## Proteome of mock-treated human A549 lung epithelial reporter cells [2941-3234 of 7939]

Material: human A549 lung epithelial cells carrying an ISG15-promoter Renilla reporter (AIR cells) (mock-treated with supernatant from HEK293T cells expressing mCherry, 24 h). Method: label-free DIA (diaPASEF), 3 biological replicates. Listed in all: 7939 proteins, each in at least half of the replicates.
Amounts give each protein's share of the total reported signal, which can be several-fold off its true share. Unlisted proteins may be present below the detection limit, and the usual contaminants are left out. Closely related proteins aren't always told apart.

- ADNP – Activity-dependent neuroprotector homeobox protein [Q9H2P0] | 70 ppm
- TUBGCP2 – Gamma-tubulin complex component 2 [Q9BSJ2] | 70 ppm
- MYCBP – c-Myc-binding protein [Q99417] | 70 ppm
- HDGFL3 – Hepatoma-derived growth factor-related protein 3 [Q9Y3E1] | 70 ppm
- FARP1 – FERM, ARHGEF and pleckstrin domain-containing protein 1 [Q9Y4F1] | 70 ppm
- SIN3A – Paired amphipathic helix protein Sin3a [Q96ST3] | 70 ppm
- RRP8 – Ribosomal RNA-processing protein 8 [O43159] | 70 ppm
- DNAJC13 – DnaJ homolog subfamily C member 13 [O75165] | 70 ppm
- INTS5 – Integrator complex subunit 5 [Q6P9B9] | 70 ppm
- ATG7 – Ubiquitin-like modifier-activating enzyme ATG7 [O95352] | 70 ppm
- GOLGA5 – Golgin subfamily A member 5 [Q8TBA6] | 70 ppm
- ECD – Protein ecdysoneless homolog [O95905] | 70 ppm
- ZFP36L2 – mRNA decay activator protein ZFP36L2 [P47974] | 70 ppm
- GEMIN6 – Gem-associated protein 6 [Q8WXD5] | 70 ppm
- MRPL38 – Large ribosomal subunit protein mL38 [Q96DV4] | 70 ppm
- PPCS – Phosphopantothenate--cysteine ligase [Q9HAB8] | 70 ppm
- SCYL1 – N-terminal kinase-like protein [Q96KG9] | 70 ppm
- GLRX5 – Glutaredoxin-related protein 5, mitochondrial [Q86SX6] | 70 ppm
- RAI14 – Ankycorbin [Q9P0K7] | 70 ppm
- FLAD1 – FAD synthase [Q8NFF5] | 70 ppm
- ENOSF1 – Mitochondrial enolase superfamily member 1 [Q7L5Y1] | 70 ppm
- MTMR6 – Phosphatidylinositol-3,5-bisphosphate 3-phosphatase MTMR6 [Q9Y217] | 70 ppm
- OXA1L – Mitochondrial inner membrane protein OXA1L [Q15070] | 70 ppm
- BRAT1 – Integrator complex assembly factor BRAT1 [Q6PJG6] | 70 ppm
- NCBP2 – Nuclear cap-binding protein subunit 2 [P52298] | 70 ppm
- BRD3 – Bromodomain-containing protein 3 [Q15059] | 70 ppm
- SPATS2L – SPATS2-like protein [Q9NUQ6] | 70 ppm
- DNAJB11 – DnaJ homolog subfamily B member 11 [Q9UBS4] | 70 ppm
- WDR43 – WD repeat-containing protein 43 [Q15061] | 70 ppm
- SLC25A32 – Solute carrier family 25 member 32 [Q9H2D1] | 70 ppm
- PGM3 – Phosphoacetylglucosamine mutase [O95394] | 70 ppm
- PHC2 – Polyhomeotic-like protein 2 [Q8IXK0] | 70 ppm
- RHOB – Rho-related GTP-binding protein RhoB [P62745] | 70 ppm
- METTL3 – N(6)-adenosine-methyltransferase catalytic subunit METTL3 [Q86U44] | 70 ppm
- PCLAF – PCNA-associated factor [Q15004] | 70 ppm
- FASTKD2 – FAST kinase domain-containing protein 2, mitochondrial [Q9NYY8] | 70 ppm
- VPS52 – Vacuolar protein sorting-associated protein 52 homolog [Q8N1B4] | 70 ppm
- CKMT1A – Creatine kinase U-type, mitochondrial [P12532] | 70 ppm
- EXOC7 – Exocyst complex component 7 [Q9UPT5] | 69 ppm
- RBMS1 – RNA-binding motif, single-stranded-interacting protein 1 [P29558] | 69 ppm
- ACSL4 – Long-chain-fatty-acid--CoA ligase 4 [O60488] | 69 ppm
- KDM3B – Lysine-specific demethylase 3B [Q7LBC6] | 69 ppm
- ALG6 – Dolichyl pyrophosphate Man9GlcNAc2 alpha-1,3-glucosyltransferase [Q9Y672] | 69 ppm
- DNAJC16 – DnaJ homolog subfamily C member 16 [Q9Y2G8] | 69 ppm
- DDAH2 – Putative hydrolase DDAH2 [O95865] | 69 ppm
- GOLM2 – Protein GOLM2 [Q6P4E1] | 69 ppm
- ABT1 – Activator of basal transcription 1 [Q9ULW3] | 69 ppm
- METTL13 – eEF1A lysine and N-terminal methyltransferase [Q8N6R0] | 69 ppm
- GMPPB – Mannose-1-phosphate guanylyltransferase catalytic subunit beta [Q9Y5P6] | 69 ppm
- DHX30 – ATP-dependent RNA helicase DHX30 [Q7L2E3] | 69 ppm
- HERC4 – Probable E3 ubiquitin-protein ligase HERC4 [Q5GLZ8] | 69 ppm
- CPNE4 – Copine-4 [Q96A23] | 69 ppm
- MNAT1 – CDK-activating kinase assembly factor MAT1 [P51948] | 69 ppm
- PIAS3 – E3 SUMO-protein ligase PIAS3 [Q9Y6X2] | 69 ppm
- TERF2 – Telomeric repeat-binding factor 2 [Q15554] | 69 ppm
- TAF9B – Transcription initiation factor TFIID subunit 9B [Q9HBM6] | 69 ppm
- STK3 – Serine/threonine-protein kinase 3 [Q13188] | 69 ppm
- RPS19BP1 – Active regulator of SIRT1 [Q86WX3] | 69 ppm
- PRPF38A – Pre-mRNA-splicing factor 38A [Q8NAV1] | 69 ppm
- AMIGO2 – Amphoterin-induced protein 2 [Q86SJ2] | 69 ppm
- ATPAF2 – ATP synthase mitochondrial F1 complex assembly factor 2 [Q8N5M1] | 69 ppm
- PHKG2 – Phosphorylase b kinase gamma catalytic chain, liver/testis isoform [P15735] | 69 ppm
- GBF1 – Golgi-specific brefeldin A-resistance guanine nucleotide exchange factor 1 [Q92538] | 69 ppm
- FAM83H – Protein FAM83H [Q6ZRV2] | 69 ppm
- ATF7IP – Activating transcription factor 7-interacting protein 1 [Q6VMQ6] | 69 ppm
- UBR4 – E3 ubiquitin-protein ligase UBR4 [Q5T4S7] | 69 ppm
- DCXR – L-xylulose reductase [Q7Z4W1] | 69 ppm
- NUP160 – Nuclear pore complex protein Nup160 [Q12769] | 69 ppm
- SIL1 – Nucleotide exchange factor SIL1 [Q9H173] | 69 ppm
- TFCP2 – Alpha-globin transcription factor CP2 [Q12800] | 69 ppm
- KIAA0586 – Protein TALPID3 [Q9BVV6] | 69 ppm
- PHKB – Phosphorylase b kinase regulatory subunit beta [Q93100] | 69 ppm
- MEF2D – Myocyte-specific enhancer factor 2D [Q14814] | 69 ppm
- RMDN3 – Regulator of microtubule dynamics protein 3 [Q96TC7] | 69 ppm
- PDK2 – [Pyruvate dehydrogenase (acetyl-transferring)] kinase isozyme 2, mitochondrial [Q15119] | 69 ppm
- TMEM209 – Transmembrane protein 209 [Q96SK2] | 69 ppm
- POLR2M – DNA-directed RNA polymerase II subunit GRINL1A [P0CAP2] | 69 ppm
- NOL7 – U3 small nucleolar RNA-associated protein NOL7 [Q9UMY1] | 69 ppm
- YTHDF1 – YTH domain-containing family protein 1 [Q9BYJ9] | 69 ppm
- ZCCHC8 – Zinc finger CCHC domain-containing protein 8 [Q6NZY4] | 69 ppm
- TFDP1 – Transcription factor Dp-1 [Q14186] | 69 ppm
- FADS1 – Acyl-CoA (8-3)-desaturase [O60427] | 69 ppm
- GCDH – Glutaryl-CoA dehydrogenase, mitochondrial [Q92947] | 69 ppm
- NCK2 – Cytoplasmic protein NCK2 [O43639] | 69 ppm
- PBDC1 – Protein PBDC1 [Q9BVG4] | 69 ppm
- TXLNA – Alpha-taxilin [P40222] | 68 ppm
- CUEDC1 – CUE domain-containing protein 1 [Q9NWM3] | 68 ppm
- GTF2F2 – General transcription factor IIF subunit 2 [P13984] | 68 ppm
- ASB6 – Ankyrin repeat and SOCS box protein 6 [Q9NWX5] | 68 ppm
- IGF2BP2 – Insulin-like growth factor 2 mRNA-binding protein 2 [Q9Y6M1] | 68 ppm
- AK2 – Adenylate kinase 2, mitochondrial [P54819] | 68 ppm
- XAB2 – Pre-mRNA-splicing factor SYF1 [Q9HCS7] | 68 ppm
- SEC24A – Protein transport protein Sec24A [O95486] | 68 ppm
- XPA – DNA repair protein complementing XP-A cells [P23025] | 68 ppm
- Y-FGCZCont00124 | 68 ppm
- SMG9 – Nonsense-mediated mRNA decay factor SMG9 [Q9H0W8] | 68 ppm
- LZIC – Protein LZIC [Q8WZA0] | 68 ppm
- VPS45 – Vacuolar protein sorting-associated protein 45 [Q9NRW7] | 68 ppm
- B4GALT4 – Beta-1,4-galactosyltransferase 4 [O60513] | 68 ppm
- MRPL28 – Large ribosomal subunit protein bL28m [Q13084] | 68 ppm
- MSTO1 – Protein misato homolog 1 [Q9BUK6] | 68 ppm
- ANAPC1 – Anaphase-promoting complex subunit 1 [Q9H1A4] | 68 ppm
- MOB4 – MOB-like protein phocein [Q9Y3A3] | 68 ppm
- MINDY3 – Ubiquitin carboxyl-terminal hydrolase MINDY-3 [Q9H8M7] | 68 ppm
- LPCAT4 – Lysophospholipid acyltransferase LPCAT4 [Q643R3] | 68 ppm
- HAVCR1 – Hepatitis A virus cellular receptor 1 [Q96D42] | 68 ppm
- LSG1 – Large subunit GTPase 1 homolog [Q9H089] | 68 ppm
- SOAT1 – Sterol O-acyltransferase 1 [P35610] | 68 ppm
- EPS8 – Epidermal growth factor receptor kinase substrate 8 [Q12929] | 68 ppm
- PPM1A – Protein phosphatase 1A [P35813] | 68 ppm
- WASF1 – Actin-binding protein WASF1 [Q92558] | 68 ppm
- ELOVL1 – Very long chain fatty acid elongase 1 [Q9BW60] | 68 ppm
- RPS15 – Small ribosomal subunit protein uS19 [P62841] | 68 ppm
- TRMT2B – tRNA (uracil-5-)-methyltransferase homolog B [Q96GJ1] | 68 ppm
- TMEM214 – Transmembrane protein 214 [Q6NUQ4] | 68 ppm
- NFYB – Nuclear transcription factor Y subunit beta [P25208] | 68 ppm
- CTIF – CBP80/20-dependent translation initiation factor [O43310] | 68 ppm
- YY2 – Transcription factor YY2 [O15391] | 68 ppm
- APTX – Aprataxin [Q7Z2E3] | 68 ppm
- IREB2 – Iron-responsive element-binding protein 2 [P48200] | 68 ppm
- SNTB2 – Beta-2-syntrophin [Q13425] | 68 ppm
- TRIP10 – Cdc42-interacting protein 4 [Q15642] | 68 ppm
- POLR2A – DNA-directed RNA polymerase II subunit RPB1 [P24928] | 68 ppm
- CUL2 – Cullin-2 [Q13617] | 68 ppm
- NUP50 – Nuclear pore complex protein Nup50 [Q9UKX7] | 68 ppm
- CNOT7 – CCR4-NOT transcription complex subunit 7 [Q9UIV1] | 68 ppm
- MTHFD2 – Bifunctional methylenetetrahydrofolate dehydrogenase/cyclohydrolase, mitochondrial [P13995] | 68 ppm
- DCAF13 – DDB1- and CUL4-associated factor 13 [Q9NV06] | 67 ppm
- GAK – Cyclin-G-associated kinase [O14976] | 67 ppm
- HSPA13 – Heat shock 70 kDa protein 13 [P48723] | 67 ppm
- AKT1 – RAC-alpha serine/threonine-protein kinase [P31749] | 67 ppm
- ACTR5 – Actin-related protein 5 [Q9H9F9] | 67 ppm
- SFXN4 – Sideroflexin-4 [Q6P4A7] | 67 ppm
- ERAL1 – GTPase Era, mitochondrial [O75616] | 67 ppm
- ARHGAP18 – Rho GTPase-activating protein 18 [Q8N392] | 67 ppm
- TMEM38B – Trimeric intracellular cation channel type B [Q9NVV0] | 67 ppm
- CASTOR2 – Cytosolic arginine sensor for mTORC1 subunit 2 [A6NHX0] | 67 ppm
- TMBIM1 – Protein lifeguard 3 [Q969X1] | 67 ppm
- EEF2K – Eukaryotic elongation factor 2 kinase [O00418] | 67 ppm
- DEGS1 – Sphingolipid delta(4)-desaturase DES1 [O15121] | 67 ppm
- GPS1 – COP9 signalosome complex subunit 1 [Q13098] | 67 ppm
- RFC5 – Replication factor C subunit 5 [P40937] | 67 ppm
- ZC3HC1 – Zinc finger C3HC-type protein 1 [Q86WB0] | 67 ppm
- RAB32 – Ras-related protein Rab-32 [Q13637] | 67 ppm
- NDUFA5 – NADH dehydrogenase [ubiquinone] 1 alpha subcomplex subunit 5 [Q16718] | 67 ppm
- ARL2BP – ADP-ribosylation factor-like protein 2-binding protein [Q9Y2Y0] | 67 ppm
- TXNDC15 – Thioredoxin domain-containing protein 15 [Q96J42] | 67 ppm
- ABHD17B – Alpha/beta hydrolase domain-containing protein 17B [Q5VST6] | 67 ppm
- PDCD11 – Protein RRP5 homolog [Q14690] | 67 ppm
- RFC3 – Replication factor C subunit 3 [P40938] | 67 ppm
- ERLIN1 – Erlin-1 [O75477] | 67 ppm
- SYNM – Synemin [O15061] | 67 ppm
- HSPA4L – Heat shock 70 kDa protein 4L [O95757] | 67 ppm
- THBS1 – Thrombospondin-1 [P07996] | 67 ppm
- ANKS4B – Ankyrin repeat and SAM domain-containing protein 4B [Q8N8V4] | 67 ppm
- PABPN1 – Polyadenylate-binding protein 2 [Q86U42] | 67 ppm
- EPS15L1 – Epidermal growth factor receptor substrate 15-like 1 [Q9UBC2] | 67 ppm
- TMX3 – Protein disulfide-isomerase TMX3 [Q96JJ7] | 67 ppm
- NCOA3 – Nuclear receptor coactivator 3 [Q9Y6Q9] | 67 ppm
- INTS9 – Integrator complex subunit 9 [Q9NV88] | 67 ppm
- SPAG7 – Sperm-associated antigen 7 [O75391] | 67 ppm
- NDUFAF4 – NADH dehydrogenase [ubiquinone] 1 alpha subcomplex assembly factor 4 [Q9P032] | 67 ppm
- DHODH – Dihydroorotate dehydrogenase (quinone), mitochondrial [Q02127] | 67 ppm
- B9D1 – B9 domain-containing protein 1 [Q9UPM9] | 67 ppm
- SQSTM1 – Sequestosome-1 [Q13501] | 67 ppm
- ELMO1 – Engulfment and cell motility protein 1 [Q92556] | 67 ppm
- CHKA – Choline kinase alpha [P35790] | 67 ppm
- GGCX – Vitamin K-dependent gamma-carboxylase [P38435] | 67 ppm
- WNK1 – Serine/threonine-protein kinase WNK1 [Q9H4A3] | 67 ppm
- MSRA – Mitochondrial peptide methionine sulfoxide reductase [Q9UJ68] | 67 ppm
- MCEE – Methylmalonyl-CoA epimerase, mitochondrial [Q96PE7] | 67 ppm
- AP1G1 – AP-1 complex subunit gamma-1 [O43747] | 67 ppm
- CCDC97 – Coiled-coil domain-containing protein 97 [Q96F63] | 67 ppm
- AP3D1 – AP-3 complex subunit delta-1 [O14617] | 67 ppm
- WBP11 – WW domain-binding protein 11 [Q9Y2W2] | 67 ppm
- TBC1D5 – TBC1 domain family member 5 [Q92609] | 67 ppm
- TMEM161B – Transmembrane protein 161B [Q8NDZ6] | 67 ppm
- PDSS2 – All trans-polyprenyl-diphosphate synthase PDSS2 [Q86YH6] | 66 ppm
- ASH2L – Set1/Ash2 histone methyltransferase complex subunit ASH2 [Q9UBL3] | 66 ppm
- SCRIB – Protein scribble homolog [Q14160] | 66 ppm
- ABTB3 – Ankyrin repeat- and BTB/POZ domain-containing protein 3 [A6QL63] | 66 ppm
- PCCA – Propionyl-CoA carboxylase alpha chain, mitochondrial [P05165] | 66 ppm
- RAD1 – Cell cycle checkpoint protein RAD1 [O60671] | 66 ppm
- MMTAG2 – Multiple myeloma tumor-associated protein 2 [Q9BU76] | 66 ppm
- SYNJ2BP – Synaptojanin-2-binding protein [P57105] | 66 ppm
- DYNC1I2 – Cytoplasmic dynein 1 intermediate chain 2 [Q13409] | 66 ppm
- ITCH – E3 ubiquitin-protein ligase Itchy homolog [Q96J02] | 66 ppm
- PCCB – Propionyl-CoA carboxylase beta chain, mitochondrial [P05166] | 66 ppm
- NUP42 – Nucleoporin NUP42 [O15504] | 66 ppm
- SPATA20 – Spermatogenesis-associated protein 20 [Q8TB22] | 66 ppm
- SMARCB1 – SWI/SNF-related matrix-associated actin-dependent regulator of chromatin subfamily B member 1 [Q12824] | 66 ppm
- CSNK1G3 – Casein kinase I isoform gamma-3 [Q9Y6M4] | 66 ppm
- YES1 – Tyrosine-protein kinase Yes [P07947] | 66 ppm
- PITPNB – Phosphatidylinositol transfer protein beta isoform [P48739] | 66 ppm
- TAOK1 – Serine/threonine-protein kinase TAO1 [Q7L7X3] | 66 ppm
- RABL2A – Rab-like protein 2A [Q9UBK7] | 66 ppm
- RBM41 – RNA-binding protein 41 [Q96IZ5] | 66 ppm
- CASK – Peripheral plasma membrane protein CASK [O14936] | 66 ppm
- ERF – ETS domain-containing transcription factor ERF [P50548] | 66 ppm
- EIF2B4 – Translation initiation factor eIF2B subunit delta [Q9UI10] | 66 ppm
- TBC1D17 – TBC1 domain family member 17 [Q9HA65] | 66 ppm
- TNFAIP2 – Tumor necrosis factor alpha-induced protein 2 [Q03169] | 66 ppm
- USP15 – Ubiquitin carboxyl-terminal hydrolase 15 [Q9Y4E8] | 66 ppm
- EMC8 – ER membrane protein complex subunit 8 [O43402] | 66 ppm
- TRAPPC2L – Trafficking protein particle complex subunit 2-like protein [Q9UL33] | 66 ppm
- BABAM2 – BRISC and BRCA1-A complex member 2 [Q9NXR7] | 66 ppm
- DNASE2 – Deoxyribonuclease-2-alpha [O00115] | 66 ppm
- AGRN – Agrin [O00468] | 66 ppm
- CANT1 – Soluble calcium-activated nucleotidase 1 [Q8WVQ1] | 66 ppm
- MPHOSPH8 – M-phase phosphoprotein 8 [Q99549] | 66 ppm
- EPN2 – Epsin-2 [O95208] | 66 ppm
- NUP62 – Nuclear pore glycoprotein p62 [P37198] | 66 ppm
- TP53BP1 – TP53-binding protein 1 [Q12888] | 66 ppm
- OSBPL8 – Oxysterol-binding protein-related protein 8 [Q9BZF1] | 66 ppm
- GNE – Bifunctional UDP-N-acetylglucosamine 2-epimerase/N-acetylmannosamine kinase [Q9Y223] | 66 ppm
- AGK – Acylglycerol kinase, mitochondrial [Q53H12] | 66 ppm
- HDHD2 – Haloacid dehalogenase-like hydrolase domain-containing protein 2 [Q9H0R4] | 66 ppm
- PLCB3 – 1-phosphatidylinositol 4,5-bisphosphate phosphodiesterase beta-3 [Q01970] | 65 ppm
- IRF2BPL – Probable E3 ubiquitin-protein ligase IRF2BPL [Q9H1B7] | 65 ppm
- TBL3 – Transducin beta-like protein 3 [Q12788] | 65 ppm
- RAP2B – Ras-related protein Rap-2b [P61225] | 65 ppm
- ZNF512 – Zinc finger protein 512 [Q96ME7] | 65 ppm
- EEIG1 – Early estrogen-induced gene 1 protein [Q5T9C2] | 65 ppm
- GPKOW – G-patch domain and KOW motifs-containing protein [Q92917] | 65 ppm
- OSGEP – tRNA N6-adenosine threonylcarbamoyltransferase [Q9NPF4] | 65 ppm
- MTOR – Serine/threonine-protein kinase mTOR [P42345] | 65 ppm
- CDC23 – Cell division cycle protein 23 homolog [Q9UJX2] | 65 ppm
- LRRFIP2 – Leucine-rich repeat flightless-interacting protein 2 [Q9Y608] | 65 ppm
- TIMP1 – Metalloproteinase inhibitor 1 [P01033] | 65 ppm
- CLIP1 – CAP-Gly domain-containing linker protein 1 [P30622] | 65 ppm
- ASF1A – Histone chaperone ASF1A [Q9Y294] | 65 ppm
- ISYNA1 – Inositol-3-phosphate synthase 1 [Q9NPH2] | 65 ppm
- PPIE – Peptidyl-prolyl cis-trans isomerase E [Q9UNP9] | 65 ppm
- MAP3K7 – Mitogen-activated protein kinase kinase kinase 7 [O43318] | 65 ppm
- GGA1 – ADP-ribosylation factor-binding protein GGA1 [Q9UJY5] | 65 ppm
- PRMT2 – Protein arginine N-methyltransferase 2 [P55345] | 65 ppm
- NAA35 – N-alpha-acetyltransferase 35, NatC auxiliary subunit [Q5VZE5] | 65 ppm
- NAA40 – N-alpha-acetyltransferase 40 [Q86UY6] | 65 ppm
- GXYLT1 – Glucoside xylosyltransferase 1 [Q4G148] | 65 ppm
- PGM2 – Phosphopentomutase [Q96G03] | 65 ppm
- OTUD7B – OTU domain-containing protein 7B [Q6GQQ9] | 65 ppm
- PTPRF – Receptor-type tyrosine-protein phosphatase F [P10586] | 65 ppm
- DNAJC1 – DnaJ homolog subfamily C member 1 [Q96KC8] | 65 ppm
- HIKESHI – Protein Hikeshi [Q53FT3] | 65 ppm
- EAPP – E2F-associated phosphoprotein [Q56P03] | 65 ppm
- SLC27A2 – Long-chain fatty acid transport protein 2 [O14975] | 65 ppm
- TGIF1 – Homeobox protein TGIF1 [Q15583] | 65 ppm
- YPEL5 – Protein yippee-like 5 [P62699] | 65 ppm
- ACVR1 – Activin receptor type-1 [Q04771] | 65 ppm
- MRM2 – rRNA methyltransferase 2, mitochondrial [Q9UI43] | 65 ppm
- TPP2 – Tripeptidyl-peptidase 2 [P29144] | 65 ppm
- HMGXB4 – HMG domain-containing protein 4 [Q9UGU5] | 65 ppm
- CCDC134 – Coiled-coil domain-containing protein 134 [Q9H6E4] | 65 ppm
- NCBP2AS2 – Protein NCBP2AS2 [Q69YL0] | 65 ppm
- TOR3A – Torsin-3A [Q9H497] | 65 ppm
- PIP4P1 – Type 1 phosphatidylinositol 4,5-bisphosphate 4-phosphatase [Q86T03] | 65 ppm
- PSMG1 – Proteasome assembly chaperone 1 [O95456] | 65 ppm
- EIF4B – Eukaryotic translation initiation factor 4B [P23588] | 65 ppm
- CCNH – Cyclin-H [P51946] | 65 ppm
- GRIPAP1 – GRIP1-associated protein 1 [Q4V328] | 65 ppm
- DBI – Acyl-CoA-binding protein [P07108] | 64 ppm
- SACM1L – Phosphatidylinositol-3-phosphatase SAC1 [Q9NTJ5] | 64 ppm
- GIT1 – ARF GTPase-activating protein GIT1 [Q9Y2X7] | 64 ppm
- MOCS2 – Molybdopterin synthase catalytic subunit [O96007] | 64 ppm
- CCNT1 – Cyclin-T1 [O60563] | 64 ppm
- PPFIBP1 – Liprin-beta-1 [Q86W92] | 64 ppm
- MAP2K6 – Dual specificity mitogen-activated protein kinase kinase 6 [P52564] | 64 ppm
- CAAP1 – Caspase activity and apoptosis inhibitor 1 [Q9H8G2] | 64 ppm
- TRMT1L – tRNA (guanine(27)-N(2))-dimethyltransferase [Q7Z2T5] | 64 ppm
- COX19 – Cytochrome c oxidase assembly protein COX19 [Q49B96] | 64 ppm
- ALG11 – GDP-Man:Man(3)GlcNAc(2)-PP-Dol alpha-1,2-mannosyltransferase [Q2TAA5] | 64 ppm
- METTL16 – RNA N(6)-adenosine-methyltransferase METTL16 [Q86W50] | 64 ppm
- PLXNA1 – Plexin-A1 [Q9UIW2] | 64 ppm
- GLCE – D-glucuronyl C5-epimerase [O94923] | 64 ppm
- TMEM11 – Transmembrane protein 11, mitochondrial [P17152] | 64 ppm
- LDLR – Low-density lipoprotein receptor [P01130] | 64 ppm
- PNPLA2 – Patatin-like phospholipase domain-containing protein 2 [Q96AD5] | 64 ppm
- LRSAM1 – E3 ubiquitin-protein ligase LRSAM1 [Q6UWE0] | 64 ppm
- DPP9 – Dipeptidyl peptidase 9 [Q86TI2] | 64 ppm
- OXNAD1 – Oxidoreductase NAD-binding domain-containing protein 1 [Q96HP4] | 64 ppm
- RBM23 – Probable RNA-binding protein 23 [Q86U06] | 64 ppm
- SAP130 – Histone deacetylase complex subunit SAP130 [Q9H0E3] | 64 ppm
- GOSR2 – Golgi SNAP receptor complex member 2 [O14653] | 64 ppm
- FERMT1 – Fermitin family homolog 1 [Q9BQL6] | 64 ppm
- JMY – Junction-mediating and -regulatory protein [Q8N9B5] | 64 ppm
- DHX57 – Putative ATP-dependent RNA helicase DHX57 [Q6P158] | 64 ppm
- CUL1 – Cullin-1 [Q13616] | 64 ppm
- ARMC9 – LisH domain-containing protein ARMC9 [Q7Z3E5] | 64 ppm
- NEDD4 – E3 ubiquitin-protein ligase NEDD4 [P46934] | 64 ppm
- SCYL2 – SCY1-like protein 2 [Q6P3W7] | 64 ppm
- DNAAF5 – Dynein axonemal assembly factor 5 [Q86Y56] | 64 ppm
- WRAP73 – WD repeat-containing protein WRAP73 [Q9P2S5] | 64 ppm
- SART1 – U4/U6.U5 tri-snRNP-associated protein 1 [O43290] | 64 ppm
- HAUS7 – HAUS augmin-like complex subunit 7 [Q99871] | 64 ppm